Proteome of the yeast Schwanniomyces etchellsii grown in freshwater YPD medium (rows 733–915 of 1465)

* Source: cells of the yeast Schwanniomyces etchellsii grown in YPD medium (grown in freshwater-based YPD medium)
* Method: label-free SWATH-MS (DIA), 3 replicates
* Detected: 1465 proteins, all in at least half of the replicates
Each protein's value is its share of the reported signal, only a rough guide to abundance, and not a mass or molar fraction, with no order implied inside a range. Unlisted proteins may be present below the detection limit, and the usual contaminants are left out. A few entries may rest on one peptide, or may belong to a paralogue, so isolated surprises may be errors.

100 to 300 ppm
gene name	protein id	protein name	matched species
A9F13_11g02343	A0A202G593	Putative ribosomal 40S subunit protein	Clavispora lusitaniae
A9F13_25g00561	A0A202FWP3	Putative bifunctional 4-alpha-glucanotransferase/amylo-alpha-1,6-glucosidase	Clavispora lusitaniae
A9F13_28g00319	A0A202FV67	Putative trifunctional formate-tetrahydrofolate ligase/methenyltetrahydrofolate cyclohydrolase/methylenetetrahydrofolate dehydrogenase	Clavispora lusitaniae
CANTEDRAFT_115820	G3B860	Succinate--CoA ligase	Candida tenuis
Cd36_60880	B9WIG8	Ketol-acid reductoisomerase, mitochondrial	Candida dubliniensis
CLUG_02784	C4Y2M1	cystathionine gamma-lyase	Clavispora lusitaniae
CORT_0A05550	H8WXZ5	Nascent polypeptide-associated complex subunit beta	Candida orthopsilosis
CPAR2_500390	G8BH89	Superoxide dismutase	Candida parapsilosis
CPAR2_803630	G8BCE8	Isocitrate dehydrogenase	Candida parapsilosis
DEHA2A02860g	Q6BZA2	Proteasome endopeptidase complex	Debaryomyces hansenii
DEHA2B01210g	Q6BXQ0	DEHA2B01210p	Debaryomyces hansenii
DEHA2B04488g	Q6BXB2	DEHA2B04488p	Debaryomyces hansenii
DEHA2E09966g	Q6BPY0	DEHA2E09966p	Debaryomyces hansenii
DEHA2F24288g	B5RUN0	DEHA2F24288p	Debaryomyces hansenii
EF2	M9WJE6	Elongation factor 2	Sungouiella thailandica
EFB1	W0T8U0	Elongation factor 1-beta	Kluyveromyces marxianus
EFM5	A5DRH7	Protein-lysine N-methyltransferase EFM5	Meyerozyma guilliermondii
GNLVRS02_ARAD1C04950g	A0A060SZ08	ARAD1C04950p	Blastobotrys adeninivorans
JCM33374_g1444	A0A512U9M4	Uncharacterized protein	Metschnikowia sp. JCM 33374
JCM33374_g1893	A0A512UAZ9	Uncharacterized protein	Metschnikowia sp. JCM 33374
JCM33374_g6255	A0A512UNR7	Uncharacterized protein	Metschnikowia sp. JCM 33374
LELG_00995	A5DUF9	40S ribosomal protein S8	Lodderomyces elongisporus
LIA1	A5DAY2	Deoxyhypusine hydroxylase	Meyerozyma guilliermondii
MPUL0B05710	A0A4P6XKV9	Signal peptidase complex catalytic subunit SEC11	Metschnikowia aff.
MPUL0E00830	A0A4P6XRW3	Polyadenylate-binding protein	Metschnikowia aff.
PGUG_00032	A5D9S7	Anaphase-promoting complex subunit 4 WD40 domain-containing protein	Meyerozyma guilliermondii
PGUG_00048	A5D9U3	Methyltransf_25 domain-containing protein	Meyerozyma guilliermondii
PGUG_00050	A5D9U5	S5A_REDUCTASE domain-containing protein	Meyerozyma guilliermondii
PGUG_00051	A5D9U6	HTH cro/C1-type domain-containing protein	Meyerozyma guilliermondii
PGUG_00093	A5D9Y8	3,2-trans-enoyl-CoA isomerase	Meyerozyma guilliermondii
PGUG_00203	A5DA98	Cell differentiation protein rcd1	Meyerozyma guilliermondii
PGUG_00205	A5DAA0	Essential nuclear protein 1	Meyerozyma guilliermondii
PGUG_00232	A5DAC7	Endoplasmic oxidoreductin-1	Meyerozyma guilliermondii
PGUG_00278	A5DAH3	Ribosomal_L5_C domain-containing protein	Meyerozyma guilliermondii
PGUG_00348	A5DAP3	DNA helicase	Meyerozyma guilliermondii
PGUG_00444	A5DAY9	Ribosomal protein L7/L12 C-terminal domain-containing protein	Meyerozyma guilliermondii
PGUG_00503	A5DB48	Ribosomal_S7 domain-containing protein	Meyerozyma guilliermondii
PGUG_00516	A5DB61	PCI domain-containing protein	Meyerozyma guilliermondii
PGUG_00600	A5DBE5	sphinganine-1-phosphate aldolase	Meyerozyma guilliermondii
PGUG_00703	A5DBP8	dihydroorotase	Meyerozyma guilliermondii
PGUG_00756	A5DBV1	PCI domain-containing protein	Meyerozyma guilliermondii
PGUG_00808	A5DC03	Mitochondrial import inner membrane translocase subunit TIM23	Meyerozyma guilliermondii
PGUG_00867	A5DC62	V-type proton ATPase proteolipid subunit	Meyerozyma guilliermondii
PGUG_00916	A5DCB1	MIF4G domain-containing protein	Meyerozyma guilliermondii
PGUG_00968	A5DCG3	TFIID subunit TAF5 NTD2 domain-containing protein	Meyerozyma guilliermondii
PGUG_00978	A5DCH3	Golgi to ER traffic protein 4	Meyerozyma guilliermondii
PGUG_00981	A5DCH6	MHD domain-containing protein	Meyerozyma guilliermondii
PGUG_01004	A5DCJ9	Nucleotide exchange factor SIL1	Meyerozyma guilliermondii
PGUG_01120	A5DCW5	SurE domain-containing protein	Meyerozyma guilliermondii
PGUG_01151	A5DCZ6	Septin-type G domain-containing protein	Meyerozyma guilliermondii
PGUG_01152	A5DCZ7	Importin N-terminal domain-containing protein	Meyerozyma guilliermondii
PGUG_01155	A5DD00	2,4-dienoyl-CoA reductase [(3E)-enoyl-CoA-producing]	Meyerozyma guilliermondii
PGUG_01270	A5DDB9	Proline dehydrogenase	Meyerozyma guilliermondii
PGUG_01290	A5DDD9	Endo/exonuclease/phosphatase domain-containing protein	Meyerozyma guilliermondii
PGUG_01333	A5DDI2	Dolichyl-phosphate-mannose--protein mannosyltransferase	Meyerozyma guilliermondii
PGUG_01382	A5DDN1	Pyrroline-5-carboxylate reductase	Meyerozyma guilliermondii
PGUG_01443	A5DDU2	Uncharacterized protein	Meyerozyma guilliermondii
PGUG_01470	A5DDW9	Complex1_51K domain-containing protein	Meyerozyma guilliermondii
PGUG_01477	A5DDX6	TATA-binding protein-associated factor mot1	Meyerozyma guilliermondii
PGUG_01480	A5DDX9	Homocitrate synthase, mitochondrial	Meyerozyma guilliermondii
PGUG_01482	A5DDY1	Folylpolyglutamate synthase	Meyerozyma guilliermondii
PGUG_01483	A5DDY2	PCI domain-containing protein	Meyerozyma guilliermondii
PGUG_01576	A5DE75	Translocon Sec61/SecY plug domain-containing protein	Meyerozyma guilliermondii
PGUG_01601	A5DEA0	FAD-binding PCMH-type domain-containing protein	Meyerozyma guilliermondii
PGUG_01695	A5DEJ4	Dihydroorotate dehydrogenase (quinone), mitochondrial	Meyerozyma guilliermondii
PGUG_01732	A5DEN1	PHB domain-containing protein	Meyerozyma guilliermondii
PGUG_01920	A5DF69	Orotidine 5'-phosphate decarboxylase	Meyerozyma guilliermondii
PGUG_02022	A5DFH1	Nuclear polyadenylated RNA-binding protein NAB2	Meyerozyma guilliermondii
PGUG_02075	A5DFM4	Cystathionine beta-lyase	Meyerozyma guilliermondii
PGUG_02124	A5DFS3	t-SNARE coiled-coil homology domain-containing protein	Meyerozyma guilliermondii
PGUG_02126	A5DFS5	Tr-type G domain-containing protein	Meyerozyma guilliermondii
PGUG_02167	A5DFW6	Ribosomal protein	Meyerozyma guilliermondii
PGUG_02352	A5DGF1	BAG domain-containing protein	Meyerozyma guilliermondii
PGUG_02361	A5DGG0	MFS domain-containing protein	Meyerozyma guilliermondii
PGUG_02396	A5DGJ5	Ribosome maturation protein SDO1	Meyerozyma guilliermondii
PGUG_02477	A5DGS6	Ribose-phosphate pyrophosphokinase 1	Meyerozyma guilliermondii
PGUG_02525	A5DGX4	Lactamase_B domain-containing protein	Meyerozyma guilliermondii
PGUG_02642	A5DH91	Cyclin-D1-binding protein 1-like N-terminal domain-containing protein	Meyerozyma guilliermondii
PGUG_02778	A5DHM7	Vesicular-fusion protein SEC18	Meyerozyma guilliermondii
PGUG_02784	A5DHN3	Peptidyl-prolyl cis-trans isomerase	Meyerozyma guilliermondii
PGUG_02834	A5DHT3	Large ribosomal subunit protein uL23m	Meyerozyma guilliermondii
PGUG_02896	A5DHZ5	asparaginase	Meyerozyma guilliermondii
PGUG_02973	A5DI72	FAD-binding PCMH-type domain-containing protein	Meyerozyma guilliermondii
PGUG_03015	A5DIB4	Dolichyl-diphosphooligosaccharide--protein glycosyltransferase subunit 3	Meyerozyma guilliermondii
PGUG_03068	A5DIG7	Arginase	Meyerozyma guilliermondii
PGUG_03129	A5DIM8	Nicotinate-nucleotide pyrophosphorylase [carboxylating]	Meyerozyma guilliermondii
PGUG_03186	A5DIT5	CTP_transf_like domain-containing protein	Meyerozyma guilliermondii
PGUG_03189	A5DIT8	Uncharacterized protein	Meyerozyma guilliermondii
PGUG_03225	A5DIX4	RNase III domain-containing protein	Meyerozyma guilliermondii
PGUG_03256	A5DJ05	TCTP domain-containing protein	Meyerozyma guilliermondii
PGUG_03290	A5DJ39	Formate dehydrogenase	Meyerozyma guilliermondii
PGUG_03299	A5DJ48	MFS domain-containing protein	Meyerozyma guilliermondii
PGUG_03378	A5DJC7	4Fe-4S ferredoxin-type domain-containing protein	Meyerozyma guilliermondii
PGUG_03422	A5DJH1	Signal recognition particle 54 kDa protein	Meyerozyma guilliermondii
PGUG_03430	A5DJH9	Ribosome assembly factor mrt4	Meyerozyma guilliermondii
PGUG_03437	A5DJI6	ATP_transf domain-containing protein	Meyerozyma guilliermondii
PGUG_03461	A5DJL0	Aminotran_1_2 domain-containing protein	Meyerozyma guilliermondii
PGUG_03488	A5DJN7	GOLD domain-containing protein	Meyerozyma guilliermondii
PGUG_03636	A5DK35	tRNA-synt_1e domain-containing protein	Meyerozyma guilliermondii
PGUG_03671	A5DK70	DHQ_synthase domain-containing protein	Meyerozyma guilliermondii
PGUG_03706	A5DKA5	Dolichyl-diphosphooligosaccharide--protein glycosyltransferase subunit STT3	Meyerozyma guilliermondii
PGUG_03710	A5DKA9	Tricalbin	Meyerozyma guilliermondii
PGUG_03736	A5DKD5	Cytochrome B pre-mRNA-processing protein 6	Meyerozyma guilliermondii
PGUG_03744	A5DKE3	AAA domain-containing protein	Meyerozyma guilliermondii
PGUG_03746	A5DKE5	MIF4G domain-containing protein	Meyerozyma guilliermondii
PGUG_03781	A5DKI0	Cytochrome c oxidase polypeptide VII	Meyerozyma guilliermondii
PGUG_03818	A5DKL7	J domain-containing protein	Meyerozyma guilliermondii
PGUG_03845	A5DKP4	Chitin biosynthesis protein CHS5	Meyerozyma guilliermondii
PGUG_03969	A5DL18	Chalcone_isomerase domain-containing protein	Meyerozyma guilliermondii
PGUG_03978	A5DL27	Mitochondrial genome maintenance protein MGM101	Meyerozyma guilliermondii
PGUG_03979	A5DL28	Uncharacterized protein	Meyerozyma guilliermondii
PGUG_04221	A5DLS0	Flavodoxin-like domain-containing protein	Meyerozyma guilliermondii
PGUG_04307	A5DM06	Reduced viability upon starvation protein 167	Meyerozyma guilliermondii
PGUG_04366	A5DM65	60S acidic ribosomal protein P2-B	Meyerozyma guilliermondii
PGUG_04458	A5DMF7	glutamate synthase (NADH)	Meyerozyma guilliermondii
PGUG_04461	A5DMG0	VHS domain-containing protein	Meyerozyma guilliermondii
PGUG_04575	A5DMS4	Alpha-mann_mid domain-containing protein	Meyerozyma guilliermondii
PGUG_04586	A5DMT5	Proteasome subunit beta	Meyerozyma guilliermondii
PGUG_04644	A5DMZ3	TMP-TENI domain-containing protein	Meyerozyma guilliermondii
PGUG_04692	A5DN41	Phospholipid:diacylglycerol acyltransferase	Meyerozyma guilliermondii
PGUG_04710	A5DN59	Tricalbin	Meyerozyma guilliermondii
PGUG_04716	A5DN65	alpha-1,2-Mannosidase	Meyerozyma guilliermondii
PGUG_04736	A5DN85	Tubulin beta chain	Meyerozyma guilliermondii
PGUG_04737	A5DN86	Complex 1 LYR protein domain-containing protein	Meyerozyma guilliermondii
PGUG_04983	A5DNY2	Chromatin structure-remodeling complex protein RSC8	Meyerozyma guilliermondii
PGUG_05013	A5DP12	Proteasome subunit beta	Meyerozyma guilliermondii
PGUG_05079	A5DP78	Ribosomal protein S2	Meyerozyma guilliermondii
PGUG_05097	A5DP96	Uncharacterized protein	Meyerozyma guilliermondii
PGUG_05211	A5DPL0	Ribosomal_L16 domain-containing protein	Meyerozyma guilliermondii
PGUG_05236	A5DPN5	Uncharacterized protein	Meyerozyma guilliermondii
PGUG_05272	A5DPS1	Suf domain-containing protein	Meyerozyma guilliermondii
PGUG_05302	A5DPV1	ATP-grasp domain-containing protein	Meyerozyma guilliermondii
PGUG_05305	A5DPV4	Importin N-terminal domain-containing protein	Meyerozyma guilliermondii
PGUG_05327	A5DPX6	Mitochondrial import inner membrane translocase subunit TIM44	Meyerozyma guilliermondii
PGUG_05336	A5DPY5	Nucleoporin Nup133/Nup155-like N-terminal domain-containing protein	Meyerozyma guilliermondii
PGUG_05377	A5DQ26	Fe2OG dioxygenase domain-containing protein	Meyerozyma guilliermondii
PGUG_05392	A5DQ41	Rab-GAP TBC domain-containing protein	Meyerozyma guilliermondii
PGUG_05474	A5DQC3	rRNA 2'-O-methyltransferase fibrillarin	Meyerozyma guilliermondii
PGUG_05485	A5DQD4	IFRD domain-containing protein	Meyerozyma guilliermondii
PGUG_05524	A5DQH3	AAA domain-containing protein	Meyerozyma guilliermondii
PGUG_05534	A5DQI3	TIGR01456 family HAD hydrolase	Meyerozyma guilliermondii
PGUG_05593	A5DQP2	Myosin-2	Meyerozyma guilliermondii
PGUG_05613	A5DQR2	Maintenance of telomere capping protein 1	Meyerozyma guilliermondii
PGUG_05746	A5DR45	Proteasome endopeptidase complex	Meyerozyma guilliermondii
PGUG_05819	A5DRB8	Transcription elongation factor Spt6	Meyerozyma guilliermondii
PGUG_05831	A5DRD0	L51_S25_CI-B8 domain-containing protein	Meyerozyma guilliermondii
PGUG_05835	A5DRD4	EH domain-containing and endocytosis protein 1	Meyerozyma guilliermondii
PGUG_05862	A5DRG1	Galactokinase	Meyerozyma guilliermondii
PGUG_05892	A5DRJ1	Uncharacterized protein	Meyerozyma guilliermondii
Piso0_004561	G8Y5T4	Piso0_004561 protein	Pichia sorbitophila
RPL18	A0A068GNK1	Putative ribosomal protein RPL18	Meyerozyma guilliermondii
RPL8B	A3GHF0	Ribosomal protein L8B (L4B) (Rp6) (YL5)	Scheffersomyces stipitis
TDEL0A02530	G8ZLU1	glutamine--fructose-6-phosphate transaminase (isomerizing)	Torulaspora delbrueckii
TIF6	A5DJM0	Eukaryotic translation initiation factor 6	Meyerozyma guilliermondii
WICANDRAFT_31956	A0A1E3P112	Ribosomal_S17_N domain-containing protein	Wickerhamomyces anomalus
YALI0_B21076g	Q6CDU7	60S ribosomal protein L28	Yarrowia lipolytica
YALI0_E34826g	B5FVG8	40S ribosomal protein S27	Yarrowia lipolytica
YALI0_F11759g	Q6C211	Adenosylhomocysteinase	Yarrowia lipolytica

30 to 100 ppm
gene name	accession	name	organism
CANTEDRAFT_113586	G3BBB4	40S ribosomal protein S4	Candida tenuis
CANTEDRAFT_121466	G3B478	40S ribosomal protein S27	Candida tenuis
HPODL_02450	W1Q6S1	Heat shock protein 70 1	Ogataea parapolymorpha
NCAS0B07250	G0VA79	SH3 domain-containing protein	Naumovozyma castellii
PGUG_00549	A5DB94	Letm1 RBD domain-containing protein	Meyerozyma guilliermondii
PGUG_00712	A5DBQ7	Protein phosphatase 1 regulatory subunit 7	Meyerozyma guilliermondii
PGUG_00741	A5DBT6	Ribosomal protein S8	Meyerozyma guilliermondii
PGUG_00924	A5DCB9	Actin-related protein 2/3 complex subunit 5	Meyerozyma guilliermondii
PGUG_01119	A5DCW4	PUA domain-containing protein	Meyerozyma guilliermondii
PGUG_01147	A5DCZ2	3-isopropylmalate dehydratase	Meyerozyma guilliermondii
PGUG_01239	A5DD88	Phosphoenolpyruvate carboxykinase	Meyerozyma guilliermondii
PGUG_01708	A5DEK7	PH domain-containing protein	Meyerozyma guilliermondii
PGUG_01820	A5DEW9	Proteasome endopeptidase complex	Meyerozyma guilliermondii
PGUG_01911	A5DF60	Peptidase_M3 domain-containing protein	Meyerozyma guilliermondii
PGUG_02026	A5DFH5	ADP-ribosylation factor 6	Meyerozyma guilliermondii
PGUG_02094	A5DFP3	DUF1279 domain-containing protein	Meyerozyma guilliermondii
PGUG_02655	A5DHA4	Presequence translocated-associated motor subunit PAM17	Meyerozyma guilliermondii
PGUG_03383	A5DJD2	MRP-L46 domain-containing protein	Meyerozyma guilliermondii
PGUG_03386	A5DJD5	CCHC-type domain-containing protein	Meyerozyma guilliermondii
PGUG_03408	A5DJF7	Ribosomal protein bL31m N-terminal domain-containing protein	Meyerozyma guilliermondii
PGUG_03789	A5DKI8	ABC2_membrane domain-containing protein	Meyerozyma guilliermondii
PGUG_04427	A5DMC6	HIT domain-containing protein	Meyerozyma guilliermondii
PGUG_04681	A5DN30	Pyruvate decarboxylase	Meyerozyma guilliermondii
PGUG_05259	A5DPQ8	Glycylpeptide N-tetradecanoyltransferase	Meyerozyma guilliermondii
TBLA0H01720	I2H7V7	Svf1-like C-terminal domain-containing protein	Henningerozyma blattae